# Heart membrane fraction of Trdn-as knockout versus wild-type mice

Membrane fractions were prepared by ultracentrifugation from hearts of mice lacking the long non-coding RNA Trdn-as and from wild-type hearts, then compared by label-free mass spectrometry. Loss of Trdn-as switches cardiac triadin from the short cardiac isoform TRISK32 to the long skeletal muscle isoform TRISK95. Triadin anchors calsequestrin and other proteins to the ryanodine receptor calcium-release complex in the junctional sarcoplasmic reticulum.

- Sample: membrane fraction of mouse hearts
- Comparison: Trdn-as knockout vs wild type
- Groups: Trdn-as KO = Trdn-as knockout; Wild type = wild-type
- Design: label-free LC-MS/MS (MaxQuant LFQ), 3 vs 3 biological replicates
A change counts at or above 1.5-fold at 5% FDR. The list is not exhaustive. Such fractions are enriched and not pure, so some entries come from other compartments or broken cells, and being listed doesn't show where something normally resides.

Of 2464 proteins compared, 1 was higher and 1 lower in “Trdn-as KO” than in “Wild type”.

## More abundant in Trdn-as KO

| gene | accession | fold change | consistent replicates |
| --- | --- | --- | --- |
| Trdn | E9Q9K5 | 7.6x | 3/3 |

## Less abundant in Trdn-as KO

| symbol | accession | fold change | consistent replicates |
| --- | --- | --- | --- |
| Retreg1 | Q8VE91 | 3.7x | 2/2 |

Triadin rises in knockout membranes, most likely because the long skeletal isoform contributes extra peptides from its C-terminal region. Retreg1 (FAM134B), a receptor for selective autophagy of the endoplasmic reticulum, is lower in the knockout. The fraction is a crude pellet rich in mitochondria, so it does not isolate the sarcoplasmic reticulum.